**Arbutin**

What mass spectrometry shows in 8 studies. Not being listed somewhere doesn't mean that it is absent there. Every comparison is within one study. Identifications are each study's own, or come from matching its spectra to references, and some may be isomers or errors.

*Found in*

  bulb (Allium sativum) | 1 study
  mother bulb (Corydalis yanhusuo) | 1 study
  son bulb (Corydalis yanhusuo) | 1 study
  fruit (Eriobotrya japonica) | 1 study
  fruit (Fragaria x ananassa) | 1 study
  jejunum lumen (Homo sapiens) | 1 study
  leaf (Lactuca sativa) | 1 study
  seed (Lens culinaris) | 1 study
  fruit (Malus domestica) | 1 study
  old leaf (Malus domestica x Pyrus communis) | 1 study
  young leaf (Malus domestica x Pyrus communis) | 1 study
  leaf (Ocimum basilicum) | 1 study
  whole plant (Oryza sativa) | 1 study
  fruit (Prunus armeniaca) | 1 study
  edible part (Pyrus communis) | 1 study
  old leaf (Pyrus communis) | 1 study
  young leaf (Pyrus communis) | 1 study
  fruit (Solanum lycopersicum) | 1 study

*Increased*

  8 days vs 0 days of storage, water control — fruit of apricot cultivar Chuanzhihong stored at 25 °C — 2.6× (n=3)
  late (24 h) vs early (12 h) imbibition at 25°C — seeds of Lens culinaris cv. Anicia — 1.6× (n=3)
  early imbibition at 30°C (8 h) vs dry seeds — seeds of Lens culinaris cv. Anicia — 2× (n=3)
  maturity period vs expansion period — son bulbs of field-grown Corydalis yanhusuo — 2.9× (n=3)

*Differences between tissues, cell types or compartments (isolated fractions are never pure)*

  young leaf vs old leaf — Malus domestica x Pyrus communis — 1.6× higher (n=3)